**2-Amino-3-methoxybenzoic acid**

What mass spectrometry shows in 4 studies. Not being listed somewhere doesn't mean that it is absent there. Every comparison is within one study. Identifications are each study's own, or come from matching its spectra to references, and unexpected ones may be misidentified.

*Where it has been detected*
• mother bulb (Corydalis yanhusuo) — 1 study
• son bulb (Corydalis yanhusuo) — 1 study
• fruit (Eriobotrya japonica) — 1 study
• jejunum lumen (Homo sapiens) — 1 study
• heart (Mus musculus) — 1 study
• kidney (Mus musculus) — 1 study
• liver (Mus musculus) — 1 study
• spleen (Mus musculus) — 1 study

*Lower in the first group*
• cecal ligation and puncture sepsis (24 h) vs sham, both given 12C-serine — kidney of adult mice — 1.6x (n=4)
• maturity period vs expansion period — mother bulbs of field-grown Corydalis yanhusuo — 3.6x (n=3)
• maturity period vs expansion period — son bulbs of field-grown Corydalis yanhusuo — 2.5x (n=3)